Polar metabolites in lung tissue of control mouse (Mus musculus) under ambient air (positive ion mode)

Lungs were taken from adult male C57BL/6J mice that drank plain water for two weeks and then breathed ambient air for three hours. Tissue was collected a day later and extracted with methanol. The extract was profiled by liquid chromatography–tandem mass spectrometry in positive ion mode, which suits amino acids, acylcarnitines, nucleosides and lysophospholipids.

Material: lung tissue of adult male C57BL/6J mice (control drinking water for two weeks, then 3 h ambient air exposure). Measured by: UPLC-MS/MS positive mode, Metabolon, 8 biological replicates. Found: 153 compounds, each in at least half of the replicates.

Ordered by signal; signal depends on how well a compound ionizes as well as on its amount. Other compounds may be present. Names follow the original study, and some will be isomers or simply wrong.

name,detected_in
Leucine,8/8
Phenylalanine,8/8
Carnitine,8/8
Glutamic acid,8/8
Isoleucine,8/8
CAR 2:0,8/8
Nicotinamide,8/8
Valine,8/8
Choline,8/8
Proline,8/8
Tyrosine,8/8
LPC 16:0,8/8
Methionine,8/8
Glutamine,8/8
Betaine,8/8
LPC 16:0 (tentative),8/8
LPC 18:0,8/8
Tryptophan,8/8
Phosphocholine,8/8
Arginine,8/8
Lysine,8/8
LPC 16:1 (tentative),8/8
"Glucarate 1,4-lactone",8/8
Threonine,8/8
Deoxycarnitine,8/8
CAR 3:0,8/8
gamma-Glutamylglycine,8/8
Cytidine,8/8
Sphingosine,8/8
5-Aminovaleric acid,8/8
Glycine,8/8
Spermidine,8/8
ADMA or SDMA,8/8
CAR 16:0,8/8
Cystine,8/8
2-Aminoadipic acid,8/8
LPE 18:0,8/8
Stachydrine,8/8
Asparagine,8/8
Methyl glucopyranoside,8/8
Citrulline,8/8
Betaine aldehyde,8/8
gamma-Glutamylleucine,8/8
3-Hydroxyisovalerylcarnitine,8/8
CAR 4:0,8/8
Isovalerylcarnitine,8/8
Ornithine,8/8
gamma-Glutamylglutamic acid,8/8
Pantothenic acid,8/8
LPC 18:1,8/8
Isobutyrylcarnitine,8/8
Hydroxybutyrylcarnitine (tentative),8/8
3'-CMP,8/8
Glutathione disulfide,8/8
Trigonelline,8/8
LPC 18:2,8/8
CAR 5:0,8/8
CAR 18:0,8/8
Heme,8/8
trans-4-Hydroxyproline,8/8
7-Hydroxycholesterol,8/8
gamma-Glutamylphenylalanine,8/8
LPC 18:0 (tentative),8/8
Sphinganine,8/8
5'-Methylthioadenosine,8/8
CMP,8/8
Cysteine-glutathione disulfide,8/8
N-delta-Acetylornithine,8/8
Adenine,8/8
Thiamine,8/8
Pipecolic acid,8/8
CAR 18:1,8/8
gamma-Glutamyltyrosine,8/8
"N6,N6,N6-Trimethyllysine",8/8
gamma-Glutamylglutamine,8/8
Urea,8/8
CAR 14:0,8/8
CAR 6:0,8/8
1-Methyladenosine,8/8
AMP,8/8
C-Glycosyltryptophan,8/8
1-Methylimidazoleacetic acid,8/8
Xanthosine,8/8
Adenosine,8/8
Homostachydrine (tentative),8/8
Pro-Hyp-Pro,8/8
Riboflavin,8/8
gamma-Glutamylvaline,8/8
S-Methylcysteine,8/8
1-Methylhistamine,8/8
gamma-Glutamylthreonine (tentative),8/8
2-Aminoheptanoic acid,8/8
Succinylcarnitine,8/8
1-Methylguanosine,8/8
5-Hydroxyindoleacetic acid,8/8
Kynurenine,8/8
N6-Acetyllysine,8/8
gamma-Glutamyltryptophan,8/8
N1-Methyl-2-pyridone-5-carboxamide,8/8
4-Guanidinobutanoic acid,8/8
Stearoyl ethanolamide,8/8
gamma-Glutamyl-epsilon-lysine,8/8
gamma-Glutamylalanine,8/8
gamma-Glutamylisoleucine (tentative),8/8
Pyroglutamine (tentative),8/8
Pseudouridine,8/8
CAR 3:0;DC,8/8
1-Methylnicotinamide,8/8
1-Methylhistidine,8/8
Glutathione,8/8
3-Ureidopropionic acid,8/8
N-Methylproline,7/8
Homocitrulline,8/8
Urocanic acid,8/8
Thymidine,8/8
CAR 5:1,8/8
N-Acetyl-beta-alanine,8/8
N2-Acetyllysine,8/8
Pyridoxal,8/8
MG 18:0,8/8
Indolepropionic acid,8/8
Imidazolelactic acid,8/8
Phenylacetylglycine,8/8
Imidazolepropionic acid,8/8
Corticosterone,8/8
N-Acetylglutamic acid,8/8
Valylglycine,8/8
5-Methyl-2'-deoxycytidine,8/8
N-Acetylglutamine,8/8
2-Aminooctanoic acid,8/8
7-Methylguanine,8/8
N6-Carboxyethyllysine,8/8
Hydroxyisovaleroylcarnitine (tentative),8/8
3-Methylglutarylcarnitine,8/8
Glycylleucine,8/8
Glutarylcarnitine,8/8
dAMP,8/8
N-Acetylarginine,8/8
Guanine,8/8
Biopterin,8/8
N6-Succinyladenosine,8/8
CAR 8:0,8/8
gamma-Glutamylmethionine,8/8
N6-Methyladenosine,7/8
Methylmalonylcarnitine,8/8
N-Acetylasparagine,8/8
2'-Deoxyuridine,8/8
Ophthalmic acid,8/8
Prolylglycine,8/8
N-Acetylputrescine,8/8
Isoleucylglycine,8/8
Guanidoacetic acid,4/8
11-Dehydrocorticosterone,4/8

Amino acids such as leucine, phenylalanine, isoleucine and valine rank high, along with carnitine, acetylcarnitine, choline and nicotinamide. Lysophosphatidylcholines are also prominent. Lung holds a large volume of blood, so circulating metabolites, including heme, add to the tissue signal.